# SCO4055 (Alcohol dehydrogenase) in Streptomyces coelicolor

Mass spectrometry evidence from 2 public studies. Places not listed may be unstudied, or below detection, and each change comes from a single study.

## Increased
* 41 h vs 29 h after inoculation (after vs before phosphate depletion) [mycelium of Streptomyces coelicolor M145 from batch fermentations]: quantified only in M145 41 h (n=3)

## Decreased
* strain 2H1I vs wild type [Streptomyces coelicolor colonies grown on SFM agar]: 5.6-fold (n=3)
* strain 8H1B vs wild type [Streptomyces coelicolor colonies grown on SFM agar]: 1.6-fold (n=3)
* strain 9H1A vs wild type [Streptomyces coelicolor colonies grown on SFM agar]: 4.5-fold (n=3)